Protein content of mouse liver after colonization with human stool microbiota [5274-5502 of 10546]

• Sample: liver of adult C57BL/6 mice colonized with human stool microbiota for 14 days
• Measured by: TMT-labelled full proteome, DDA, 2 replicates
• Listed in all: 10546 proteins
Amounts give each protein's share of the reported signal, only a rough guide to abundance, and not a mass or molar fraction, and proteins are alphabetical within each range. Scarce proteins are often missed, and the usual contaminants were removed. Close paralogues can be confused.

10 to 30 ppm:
symbol	protein
Abl1	Tyrosine-protein kinase ABL1
Acan	Aggrecan core protein
Adarb1	Double-stranded RNA-specific editase 1
Adgrl1	Adhesion G protein-coupled receptor L1
Afap1l2	Actin filament-associated protein 1-like 2
Afg2b	ATPase family gene 2 protein homolog B
Akr1b8	Aldose reductase-related protein 2
Akt1s1	Proline-rich AKT1 substrate 1
Alg1	Chitobiosyldiphosphodolichol beta-mannosyltransferase
Alkbh5	RNA demethylase ALKBH5
Als2cl	ALS2 C-terminal-like protein
Anapc7	Anaphase-promoting complex subunit 7
Ankrd13a	Ankyrin repeat domain-containing protein 13A
Apc2	Adenomatous polyposis coli protein 2
Aplp1	Amyloid beta precursor like protein 1
Arhgap25	Rho GTPase-activating protein 25
Arid2	AT-rich interactive domain-containing protein 2
Arl8a	ADP-ribosylation factor-like protein 8A
Atat1	Alpha-tubulin N-acetyltransferase 1
Atp6v1g3	V-type proton ATPase subunit G 3
Atp9b	Probable phospholipid-transporting ATPase IIB
B4galt1	Beta-1,4-galactosyltransferase 1
Bin3	Bridging integrator 3
Bles03	UPF0696 protein C11orf68 homolog
Bloc1s2	Biogenesis of lysosome-related organelles complex 1 subunit 2
Borcs5	BLOC-1-related complex subunit 5
Brinp1	BMP/retinoic acid-inducible neural-specific protein 1
Bst2	Bone marrow stromal antigen 2
Ca5b	Carbonic anhydrase 5B, mitochondrial
Cacul1	CDK2-associated and cullin domain-containing protein 1
Calml4	Calmodulin-like protein 4
Ccdc85c	Coiled-coil domain-containing protein 85C
Cdc27	Cell division cycle protein 27 homolog
Cdc34	Ubiquitin-conjugating enzyme E2 R1
Cdk14	Cyclin-dependent kinase 14
Cebpz	CCAAT/enhancer-binding protein zeta
Cep135	Centrosomal protein of 135 kDa
Cetn3	Centrin-3
Cgref1	Cell growth regulator with EF hand domain protein 1
Chga	Chromogranin-A
Chka	Choline kinase alpha
Cnnm2	Metal transporter CNNM2
Cnpy4	Protein canopy homolog 4
Cpne4	Copine-4
Cpne5	Copine-5
Dagla	Diacylglycerol lipase-alpha
Ddhd1	Phospholipase DDHD1
Ddx19b	RNA helicase
Dennd3	DENN domain-containing protein 3
Dguok	Deoxyguanosine kinase, mitochondrial
Dhx8	ATP-dependent RNA helicase DHX8
Dio1	Type I iodothyronine deiodinase
Dnajc21	DnaJ homolog subfamily C member 21
Dnajc24	DnaJ homolog subfamily C member 24
Dnajc9	DnaJ homolog subfamily C member 9
Dock11	Dedicator of cytokinesis protein 11
Dop1a	Protein DOP1A
Dr1	Protein Dr1
Eml6	Echinoderm microtubule-associated protein-like 6
Emsy	BRCA2-interacting transcriptional repressor EMSY
Enpp6	Glycerophosphocholine cholinephosphodiesterase ENPP6
Eogt	EGF domain-specific O-linked N-acetylglucosamine transferase
Eral1	GTPase Era, mitochondrial
Exosc1	Exosome complex component CSL4
Exosc7	Exosome complex exonuclease RRP42
F13b	Coagulation factor XIII B chain
Fam151b	Protein FAM151B
Fam171a1	Family with sequence similarity 171, member A1
Fam184a	Family with sequence similarity 184, member A
Fam25a	Protein FAM25A
Fas	Tumor necrosis factor receptor superfamily member 6
Fbxw11	F-box/WD repeat-containing protein 11
Fgfr1op2	FGFR1 oncogene partner 2 homolog
Fmnl3	Formin-like protein 3
Fndc3b	Fibronectin type III domain-containing protein 3B
Frmd8	FERM domain-containing protein 8
Frmpd3	FERM and PDZ domain-containing 3
Galnt7	N-acetylgalactosaminyltransferase 7
Garem1	GRB2-associated and regulator of MAPK protein
Gdap2	Ganglioside-induced differentiation-associated protein 2
Glt1d1	Glycosyltransferase 1 domain-containing protein 1
Gna12	Guanine nucleotide-binding protein subunit alpha-12
Gnal	Guanine nucleotide-binding protein G(olf) subunit alpha
Gpn1	GPN-loop GTPase 1
Grip1	Glutamate receptor-interacting protein 1
Hapln2	Hyaluronan and proteoglycan link protein 2
Herpud1	Homocysteine-responsive endoplasmic reticulum-resident ubiquitin-like domain member 1 protein
Hps5	BLOC-2 complex member HPS5
Ift74	Intraflagellar transport protein 74 homolog
Ighg2c	Immunoglobulin heavy constant gamma 2C
Invs	Inversin
Iqcb1	IQ calmodulin-binding motif-containing protein 1
Irak4	Interleukin-1 receptor-associated kinase 4
Irs2	Insulin receptor substrate 2
Katnal1	Katanin p60 ATPase-containing subunit A-like 1
Kcmf1	E3 ubiquitin-protein ligase KCMF1
Khdrbs3	KH domain-containing, RNA-binding, signal transduction-associated protein 3
Las1l	Ribosomal biogenesis protein LAS1L
Lingo1	Leucine-rich repeat and immunoglobulin-like domain-containing nogo receptor-interacting protein 1
Lratd2	LRAT domain-containing 1
Lrch1	Leucine-rich repeat and calponin homology domain-containing protein 1
Lrrc41	Leucine-rich repeat-containing protein 41
Magix	PDZ domain-containing protein MAGIX
Man1a2	Mannosyl-oligosaccharide 1,2-alpha-mannosidase IB
Mapk9	Mitogen-activated protein kinase 9
Mapkap1	Target of rapamycin complex 2 subunit MAPKAP1
Marf1	Meiosis regulator and mRNA stability factor 1
Mast3	Microtubule-associated serine/threonine-protein kinase 3
Mast4	Microtubule-associated serine/threonine-protein kinase 4
Mcf2l	Guanine nucleotide exchange factor DBS
Mcmbp	Mini-chromosome maintenance complex-binding protein
Med17	Mediator of RNA polymerase II transcription subunit 17
Mettl3	N(6)-adenosine-methyltransferase catalytic subunit METTL3
Mief1	Mitochondrial dynamics protein MID51
Mlf2	Myeloid leukemia factor 2
Mtmr14	Phosphatidylinositol-3,5-bisphosphate 3-phosphatase MTMR14
Mtmr7	Phosphatidylinositol-3-phosphate phosphatase MTMR7
Mvb12a	Multivesicular body subunit 12A
Myo15b	Myosin XVB
Naaladl2	N-acetylated alpha-linked acidic dipeptidase-like 2
Napsa	Napsin-A
Nckap1l	Nck-associated protein 1-like
Necab1	N-terminal EF-hand calcium-binding protein 1
Nelfcd	Negative elongation factor D
Nfic	Nuclear factor 1 C-type
Nfkb2	Nuclear factor NF-kappa-B p100 subunit
Nfxl1	Nuclear transcription factor, X-box-binding-like 1
Nnmt	Nicotinamide N-methyltransferase
Nrbf2	Nuclear receptor-binding factor 2
Nrip2	Nuclear receptor-interacting protein 2
Nsrp1	Nuclear speckle splicing regulatory protein 1
Nt5c3b	7-methylguanosine phosphate-specific 5'-nucleotidase
Ntpcr	Cancer-related nucleoside-triphosphatase homolog
Nudcd2	NudC domain-containing protein 2
Ophn1	Oligophrenin-1
Osbpl3	Oxysterol-binding protein-related protein 3
Parvb	Beta-parvin
Pde4d	3',5'-cyclic-AMP phosphodiesterase 4D
Pdgfrb	Platelet-derived growth factor receptor beta
Pdlim2	PDZ and LIM domain protein 2
Pex7	Peroxisomal targeting signal 2 receptor
Pfdn5	Prefoldin subunit 5
Pgbd5	PiggyBac transposable element-derived protein 5
Pgk2	Phosphoglycerate kinase 2
Pgm5	Phosphoglucomutase-like protein 5
Phip	PH-interacting protein
Pigk	GPI-anchor transamidase
Pithd1	PITH domain-containing protein 1
Plcg2	1-phosphatidylinositol 4,5-bisphosphate phosphodiesterase gamma-2
Plekhd1	Pleckstrin homology domain-containing family D member 1
Plekhm2	Pleckstrin homology domain-containing family M member 2
Pltp	Phospholipid transfer protein
Polr3d	DNA-directed RNA polymerase III subunit RPC4
Pomgnt1	Protein O-linked-mannose beta-1,2-N-acetylglucosaminyltransferase 1
Ppan	Suppressor of SWI4 1 homolog
Ppih	Peptidyl-prolyl cis-trans isomerase H
Ppm1l	Protein phosphatase 1L
Ppp4r4	Serine/threonine-protein phosphatase 4 regulatory subunit 4
Prkd2	Serine/threonine-protein kinase D2
Psph	Phosphoserine phosphatase
Pstpip2	Proline-serine-threonine phosphatase-interacting protein 2
Ptprn	Receptor-type tyrosine-protein phosphatase-like N
Q9D937	Uncharacterized protein C11orf98 homolog
Q9D9H8	Mitochondrial protein C2orf69 homolog
Qrsl1	Glutamyl-tRNA(Gln) amidotransferase subunit A, mitochondrial
Ranbp10	Ran-binding protein 10
Ranbp9	Ran-binding protein 9
Rassf2	Ras association domain-containing protein 2
Rbbp7	Histone-binding protein RBBP7
Rbm12b1	RNA-binding protein 12B-A
Rfc1	Replication factor C subunit 1
Rhod	Rho-related GTP-binding protein RhoD
Riox2	Ribosomal oxygenase 2
Robo1	Roundabout homolog 1
Rp2	Protein XRP2
Rps6ka4	Ribosomal protein S6 kinase alpha-4
Sar1a	Small COPII coat GTPase SAR1A
Scaf1	Splicing factor, arginine/serine-rich 19
Scel	Sciellin
Sdhaf1	Succinate dehydrogenase assembly factor 1, mitochondrial
Sec14l1	SEC14-like protein 1
Septin10	Septin-10
Serpina3m	Serine protease inhibitor A3M
Sgsm1	Small G protein signaling modulator 1
Sh2d3c	SH2 domain-containing protein 3C
Sh3tc1	SH3 domain and tetratricopeptide repeats 1
Siglec1	Sialoadhesin
Slc12a4	Solute carrier family 12 member 4
Slc25a27	Mitochondrial uncoupling protein 4
Slc25a35	Solute carrier family 25 member 35
Slc26a6	Solute carrier family 26 member 6
Slc30a6	Zinc transporter 6
Smarcal1	SWI/SNF-related matrix-associated actin-dependent regulator of chromatin subfamily A-like protein 1
Smim12	Small integral membrane protein 12
Smtn	Smoothelin
Smyd5	Protein-lysine N-trimethyltransferase SMYD5
Snx30	Sorting nexin-30
Sort1	Sortilin
Spats2	Spermatogenesis-associated serine-rich protein 2
Speg	Striated muscle-specific serine/threonine-protein kinase
Spire1	Protein spire homolog 1
Stmn3	Stathmin-3
Stx7	Syntaxin-7
Tep1	Telomerase protein component 1
Tfeb	Transcription factor EB
Tigar	Fructose-2,6-bisphosphatase TIGAR
Tmed1	Transmembrane emp24 domain-containing protein 1
Tmem87a	Transmembrane protein 87A
Tmprss6	Transmembrane protease serine 6
Tnfrsf21	Tumor necrosis factor receptor superfamily member 21
Tpk1	Thiamine pyrophosphokinase 1
Trappc1	Trafficking protein particle complex subunit 1
Trim12c	Tripartite motif-containing 12C
Trip6	Thyroid receptor-interacting protein 6
Tsr1	Pre-rRNA-processing protein TSR1 homolog
Tstd3	Thiosulfate sulfurtransferase/rhodanese-like domain-containing protein 3
Ttyh1	Protein tweety homolog 1
Ubl7	Ubiquitin-like protein 7
Ubxn2b	UBX domain-containing protein 2B
Unc13c	Protein unc-13 homolog C
Uqcc2	Ubiquinol-cytochrome c reductase complex assembly factor 2
Urb1	Nucleolar pre-ribosomal-associated protein 1
Usp3	Ubiquitin carboxyl-terminal hydrolase 3
Utp14a	U3 small nucleolar RNA-associated protein 14 homolog A
Vmp1	Vacuole membrane protein 1
Vps37b	Vacuolar protein sorting-associated protein 37B
Wbp4	WW domain-binding protein 4
Wdr24	GATOR2 complex protein WDR24
Znf706	Zinc finger protein 706